Caenorhabditis elegans Late embryogenesis abundant protein D-29-like (CELE_F59A7.2) [O16281]

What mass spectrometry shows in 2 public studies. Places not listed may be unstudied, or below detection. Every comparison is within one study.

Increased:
* whole L1 larvae of Caenorhabditis elegans (wild type N2) | UV-B (60 mJ/cm2, 6 h) vs mock treatment | 40x (n=5)
* whole L1 larvae of Caenorhabditis elegans lin-52(n771) mutants | UV-B (60 mJ/cm2, 6 h) vs mock treatment | 60x (n=5)
* whole adult C. elegans worms | daf-2(e1370) vs wild type, both at day 15 of adulthood | quantified only in daf-2 day 15 (n=4)